Title: Mus musculus Large ribosomal subunit protein eL28 (Rpl28) [P41105] (entries 1 to 268 of 537)

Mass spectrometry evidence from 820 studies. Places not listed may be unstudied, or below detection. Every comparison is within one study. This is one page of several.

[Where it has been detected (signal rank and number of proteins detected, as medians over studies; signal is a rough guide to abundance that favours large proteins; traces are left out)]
Paneth cells (Mus musculus with Salmonella enterica) | #87 of 4600 (1 study)
Hepa 1-6 cells | #120 of 7800 (1 study)
cancer-associated fibroblasts | #100 of 5500 (1 study)
Paneth cells | #97 of 4600 (1 study)
BMA3.1A7 cells | #110 of 5500 (1 study)
MEF cells | #110 of 5100 (1 study)
pancreas | #120 of 7000 (3 studies, 71 to 200)
hematopoietic progenitor cells | #120 of 6600 (1 study)
BV-2 cells | #130 of 6000 (5 studies, 83 to 320)
IMG microglial cells | #150 of 7700 (2 studies, 100 to 200)
cardiac outflow tract | #140 of 6200 (1 study)
CGR8 cells | #140 of 6000 (1 study)
RAW264.7 cells (Mus musculus with Streptococcus suis) | #95 of 2800 (1 study)
CD8+ T cells | #150 of 6500 (15 studies, middle half 120 to 250)
tenocytes | #150 of 6200 (1 study)
J774A.1 cells | #110 of 3200 (2 studies, 82 to 140)
neuroblastoma tumor | #200 of 8200 (2 studies, 200 to 210)
primary myoblasts | #160 of 5000 (2 studies, 110 to 210)
peritoneal exudate cells | #150 of 4700 (1 study)
bone marrow inflammatory monocytes | #180 of 6700 (1 study)
immortalized bone marrow-derived macrophages | #150 of 4400 (5 studies, 110 to 1000)
paw skin | #220 of 6900 (2 studies, 170 to 270)
induced regulatory T cells | #170 of 3800 (1 study)
leukemia stem cells | #220 of 6100 (2 studies, 110 to 330)
pluripotent stem cells | #240 of 7000 (1 study)
blood progenitor cells | #270 of 8300 (1 study)
cultured microglia | #250 of 7000 (1 study)
reticulocytes | #130 of 2000 (1 study)
embryonic fibroblasts | #210 of 4800 (26 studies, middle half 170 to 400)
intestinal crypts | #190 of 3800 (2 studies, 78 to 300)
embryonic stem cells | #220 of 4900 (26 studies, middle half 150 to 320)
J774A.1 cells (Mus musculus with Mycobacterium smegmatis) | #65 of 430 (1 study)
neural stem cells | #200 of 4000 (3 studies, 180 to 420)
LM3 cells | #240 of 5800 (1 study)
C2C12 cells | #250 of 6100 (2 studies, 200 to 310)
dorsal root ganglion | #290 of 7900 (3 studies, 210 to 1000)
peritoneal mast cells | #220 of 4700 (1 study)
kidney medullary cells | #210 of 4200 (1 study)
lens | #180 of 3100 (2 studies, 150 to 220)
CLU177 cells | #210 of 4100 (1 study)
thymus | #300 of 7800 (3 studies, 230 to 590)
RIL-175 cells | #150 of 1900 (1 study)
muscle stem cells | #260 of 5900 (2 studies, 120 to 400)
neural progenitor cells | #170 of 2400 (3 studies, 86 to 490)
cytotoxic T cells | #280 of 6600 (5 studies, 160 to 620)
gastruloids | #250 of 5000 (1 study)
CD4+ T cells | #280 of 6100 (9 studies, middle half 180 to 330)
pancreatic epithelial cells | #260 of 5400 (1 study)
intestinal organoids | #240 of 4600 (3 studies, 200 to 580)
ileum | #220 of 3600 (2 studies, 160 to 280)
posterior presomitic mesoderm | #320 of 7400 (1 study)
bEnd.3 cells | #270 of 5300 (2 studies, 240 to 300)
Neuro-2a cells | #270 of 5200 (4 studies, 99 to 360)
AML12 cells | #240 of 4100 (3 studies, 170 to 740)
hematopoietic stem cells | #150 of 1500 (3 studies, 110 to 690)
MutuDC cells | #320 of 6400 (1 study)
primary neurons | #380 of 9200 (1 study)
submandibular gland | #240 of 3900 (1 study)
small cell lung cancer cells | #300 of 5700 (1 study)
inhibitory forebrain neurons | #240 of 3800 (1 study)
bone marrow monocytes | #260 of 4100 (1 study)
EpH4 cells | #170 of 1800 (1 study)
spleen | #320 of 6300 (12 studies, middle half 180 to 640)
CT26 cells | #190 of 2100 (1 study)
pancreatic cancer cells | #340 of 7100 (1 study)
cecal submucosal edema | #180 of 2100 (1 study)
osteoclasts | #240 of 3400 (1 study)
T cells | #300 of 5100 (4 studies, 160 to 510)
lineage-negative bone marrow cells | #270 of 4000 (1 study)
blastocyst | #280 of 4200 (5 studies, 250 to 1100)
proximal colon | #330 of 5900 (1 study)
head | #330 of 5800 (1 study)
stomach | #380 of 7700 (3 studies, 290 to 550)
marginal zone B cells | #300 of 4900 (1 study)
splenic marginal zone B cells | #310 of 4900 (1 study)
prostate | #250 of 3100 (2 studies, 220 to 280)
peritoneal macrophages | #370 of 6800 (1 study)
distal colon | #340 of 6000 (1 study)
Pfa1 embryonic fibroblasts | #200 of 1900 (1 study)
preCFU-E bone marrow progenitors | #300 of 4400 (1 study)
naive CD8+ T cells | #320 of 4700 (2 studies, 210 to 430)
tendon | #200 of 1900 (2 studies, 93 to 320)
gonadal white adipocytes | #410 of 7600 (1 study)
spermatogonia | #370 of 5900 (2 studies, 190 to 550)
lymph node T cells | #400 of 7000 (1 study)
pancreatic cancer organoids | #340 of 5100 (1 study)
spinal cord macrophages | #440 of 8400 (1 study)
fibroblasts | #380 of 6400 (2 studies, 270 to 500)
natural killer cells | #330 of 4600 (2 studies, 160 to 500)
anterior presomitic mesoderm | #420 of 7500 (1 study)
Hoxb8 progenitor cells | #340 of 4800 (1 study)
somites | #430 of 7500 (1 study)
splenic red pulp macrophages | #400 of 6400 (1 study)
MPC3 cells | #250 of 2500 (1 study)
T-cell blasts | #320 of 4100 (1 study)
NIH-3T3 cells | #330 of 4300 (9 studies, middle half 260 to 490)
lung tumor-derived cells | #220 of 1800 (1 study)
small intestine | #400 of 6000 (2 studies, 270 to 530)
calvarial osteoblasts | #360 of 4800 (1 study)
B cells | #400 of 6000 (3 studies, 140 to 3000)
Hoxb8-derived macrophages | #380 of 5100 (2 studies, 260 to 490)
bone marrow | #280 of 2600 (5 studies, 160 to 830)
MH22a cells | #420 of 6300 (1 study)
Purkinje cells | #280 of 2600 (1 study)
activated B cells | #480 of 7800 (2 studies, 190 to 760)
Hoxb8-FL cells | #280 of 2600 (1 study)
bone marrow-derived macrophages (Mus musculus with Mycobacterium avium) | #260 of 2100 (1 study)
ileum (Mus musculus with Schistosoma mansoni) | #180 of 1100 (1 study)
Pfa1 cells | #360 of 4100 (1 study)
mIMCD-3 cells | #400 of 5100 (2 studies, 270 to 530)
bone marrow-derived dendritic cells (Mus musculus with Murine coronavirus) | #280 of 2600 (1 study)
spinal cord stem cell cultures | #400 of 4900 (1 study)
RAW264.7 cells | #350 of 3800 (6 studies, 130 to 1000)
cornea | #190 of 1100 (1 study)
olfactory bulb | #410 of 5200 (2 studies, 350 to 480)
large intestine | #490 of 7300 (1 study)
thoracic aorta | #510 of 7900 (1 study)
cultured hippocampal neurons | #390 of 4400 (1 study)
kidney tubules | #460 of 6100 (2 studies, 460 to 470)
forebrain excitatory neurons | #410 of 4700 (1 study)
neocortex | #430 of 5100 (1 study)
pancreatic islets | #460 of 5700 (6 studies, 300 to 1300)
alveolar macrophages | #380 of 4000 (1 study)
pre-B cells | #340 of 3000 (2 studies)
Ba/F3 cells | #440 of 4900 (3 studies, 380 to 660)
glomerulus | #400 of 4200 (5 studies, 38 to 550)
C2C12 myotubes | #380 of 3700 (4 studies, 51 to 1200)
fetal liver HSPCs | #390 of 3800 (1 study)
intestinal epithelial cells | #540 of 7300 (1 study)
GT1-7 cells | #390 of 3700 (1 study)
embryo head | #550 of 7400 (1 study)
mast cells | #530 of 6600 (1 study)
cortical neurons | #470 of 5200 (8 studies, middle half 300 to 820)
preosteoclasts | #490 of 5600 (1 study)
cecum | #430 of 4200 (1 study)
skin | #350 of 2600 (4 studies, 160 to 1000)
jejunum | #500 of 5400 (3 studies, 200 to 760)
immortalized macrophages | #400 of 3400 (2 studies, 48 to 750)
preMegE bone marrow progenitors | #450 of 4200 (1 study)
AML cells | #520 of 5600 (1 study)
LLC cells | #510 of 5500 (1 study)
kidney glomerulus | #650 of 8800 (1 study)
E0771 cells | #540 of 6000 (1 study)
B16-F10 cells | #610 of 7400 (1 study)
spermatocytes | #600 of 7000 (1 study)
embryonic cerebral cortex | #560 of 6200 (2 studies, 510 to 620)
granulosa cells | #410 of 3200 (1 study)
Y1 cells | #420 of 3400 (1 study)
Th17 cells | #490 of 4600 (2 studies, 490 to 500)
lung tumor | #530 of 5000 (2 studies, 73 to 990)
sublingual gland | #470 of 3900 (1 study)
colon (Mus musculus with Citrobacter rodentium) | #540 of 4700 (1 study)
retinal progenitor cells | #540 of 4700 (1 study)
bone marrow-derived dendritic cells | #420 of 2900 (2 studies, 300 to 540)
B16 cells | #590 of 5600 (1 study)
cortical GFP-negative cells | #500 of 3900 (2 studies, 450 to 550)
small intestine epithelium | #520 of 4200 (2 studies, 350 to 690)
liver | #560 of 4800 (87 studies, middle half 390 to 1000)
embryo | #590 of 5400 (2 studies, 190 to 1000)
Th2 cells | #680 of 7200 (2 studies, 180 to 1200)
frontal cortex | #530 of 4200 (3 studies, 380 to 1500)
LSK hematopoietic stem and progenitor cells | #320 of 1500 (1 study)
bone marrow-derived macrophages | #540 of 4300 (12 studies, middle half 320 to 990)
mammary tumor cells | #440 of 2800 (2 studies, 320 to 560)
MC3T3 cells | #180 of 480 (1 study)
back skin | #500 of 3600 (1 study)
colon crypt stem cells | #340 of 1600 (1 study)
NSC-34 cells | #670 of 6300 (1 study)
hippocampal CA pyramidal cell layer | #530 of 3800 (1 study)
glomerular endothelial cells | #550 of 4000 (1 study)
spleen B cells | #670 of 5900 (2 studies, 570 to 770)
circle of Willis | #560 of 4000 (1 study)
cardiomyocytes | #680 of 5800 (2 studies, 330 to 1000)
liver-recruited macrophages | #610 of 4600 (1 study)
C2C12 myoblasts | #370 of 1700 (1 study)
colon absorptive progenitor cells | #380 of 1600 (1 study)
reprogrammed hepatocytes | #570 of 3800 (1 study)
blood basophils | #560 of 3700 (1 study)
hippocampal neurons | #800 of 7300 (2 studies, 320 to 1300)
hepatocytes | #660 of 4900 (4 studies, 160 to 900)
alveolar type 2 cells | #580 of 3700 (1 study)
N9 microglia | #760 of 6300 (1 study)
cerebellum | #640 of 4500 (10 studies, middle half 600 to 910)
colonic mucus | #370 of 1500 (1 study)
adipose tissue | #770 of 6500 (1 study)
oocytes | #430 of 2000 (7 studies, 140 to 770)
colon epithelial cells | #660 of 4700 (5 studies, 410 to 970)
gonadal adipose tissue | #770 of 6400 (1 study)
colon | #560 of 3400 (11 studies, middle half 400 to 660)
lymph node fibroblastic reticular cells | #510 of 2800 (1 study)
colon epithelium (Mus musculus with Citrobacter rodentium) | #790 of 6300 (1 study)
gastric epithelial cells | #660 of 4400 (1 study)
mesangial cells | #590 of 3500 (1 study)
glomeruli | #990 of 9700 (1 study)
bone marrow pro/pre-B cells | #650 of 4200 (1 study)
morula | #500 of 2400 (4 studies, 410 to 1900)
macrophages | #750 of 5500 (2 studies, 230 to 1300)
cardiac endothelial cells | #470 of 2100 (1 study)
right ventricle | #720 of 4900 (3 studies, 720 to 1400)
activated T cells | #490 of 2300 (1 study)
heart left ventricle | #710 of 4600 (4 studies, 360 to 980)
γδT17 cells | #820 of 6100 (1 study)
colon enterocytes | #410 of 1500 (1 study)
intestine | #830 of 6000 (4 studies, 460 to 1100)
brain endothelial cells | #700 of 4300 (5 studies, 270 to 2500)
bone marrow myeloid cells | #180 of 300 (1 study)
Hoxb8-derived neutrophils | #670 of 3900 (1 study)
muscle satellite cells | #560 of 2700 (1 study)
spinal cord neural stem cells | #800 of 5400 (1 study)
bone marrow neutrophils | #690 of 4000 (3 studies, 480 to 2400)
abscess interface (Mus musculus with Staphylococcus aureus) | #520 of 2200 (1 study)
lens fiber cells | #540 of 2300 (1 study)
testis | #870 of 5900 (7 studies, 220 to 2800)
subcutaneous white adipose tissue | #890 of 6100 (3 studies, 730 to 2700)
left ventricle | #800 of 4900 (4 studies, 580 to 1500)
visceral adipose tissue | #1100 of 8700 (1 study)
soleus muscle | #770 of 4500 (6 studies, 700 to 1900)
kidney abscess (Mus musculus with Staphylococcus aureus) | #530 of 2100 (1 study)
epididymal white adipose tissue | #800 of 4800 (5 studies, 520 to 1100)
tail tendon | #580 of 2300 (1 study)
nucleus pulposus | #790 of 4300 (1 study)
3T3-L1 adipocytes | #570 of 2200 (1 study)
lung | #920 of 5400 (20 studies, middle half 580 to 1600)
colon secretory progenitor cells | #420 of 1100 (1 study)
germinal vesicle oocytes | #780 of 3800 (2 studies, 700 to 850)
kidney | #920 of 5100 (25 studies, middle half 450 to 1200)
retina | #870 of 4500 (12 studies, middle half 690 to 970)
pulmonary artery smooth muscle cells | #620 of 2200 (1 study)
activated splenocytes | #930 of 5000 (1 study)
8-cell embryo | #820 of 3900 (2 studies, 740 to 900)
pericytes | #930 of 5000 (1 study)
type II pneumocytes | #530 of 1600 (1 study)
splenic CD4+ T cells | #550 of 1700 (1 study)
KP-1 cells | #820 of 3600 (1 study)
brown adipose tissue | #920 of 4500 (10 studies, middle half 700 to 1200)
late 1-cell embryo | #1000 of 5200 (2 studies, 880 to 1100)
ML-1 cells | #1200 of 7000 (1 study)
calvaria | #950 of 4600 (1 study)
extensor digitorum longus muscle | #830 of 3400 (2 studies, 810 to 850)
cortical astrocytes | #1200 of 6500 (1 study)
ovary | #1200 of 6900 (2 studies, 730 to 1600)
kidney cortex | #600 of 1800 (1 study)
heart | #910 of 4000 (28 studies, middle half 720 to 1300)
motor cortex | #660 of 2100 (1 study)
superior mesenteric artery | #720 of 2400 (1 study)
hepatoma cells | #1400 of 8600 (1 study)
neural retina | #1200 of 6200 (2 studies, 520 to 1800)
dentate gyrus granule cell layer | #890 of 3700 (1 study)
left atrium | #1100 of 5300 (2 studies, 910 to 1200)
MII oocytes | #1100 of 5200 (3 studies, 750 to 1400)
muscle | #880 of 3500 (3 studies, 430 to 1400)
skeletal muscle | #860 of 3200 (16 studies, middle half 550 to 1100)
hippocampal graft (Homo sapiens with Mus musculus) | #1300 of 7600 (1 study)
bone marrow stromal cells | #440 of 800 (1 study)
hypothalamus | #1100 of 5000 (8 studies, middle half 860 to 1300)
forebrain | #1100 of 4700 (2 studies, 1000 to 1100)
round spermatids | #1200 of 6100 (2 studies, 720 to 1700)
right atrium | #1200 of 5500 (2 studies, 970 to 1400)
microglia | #1200 of 5600 (10 studies, middle half 520 to 1400)
spinal cord | #920 of 3400 (4 studies, 640 to 1400)
skin fibroblasts | #1200 of 5400 (1 study)
NCU10K cells | #950 of 3600 (1 study)
colon tuft cells | #460 of 830 (1 study)
forepaw | #950 of 3500 (1 study)
aorta | #850 of 2800 (4 studies, 730 to 1500)
pelvis | #1300 of 6100 (1 study)
intestinal dendritic cells | #390 of 580 (1 study)
naive CD4+ T cells | #970 of 3500 (4 studies, 270 to 990)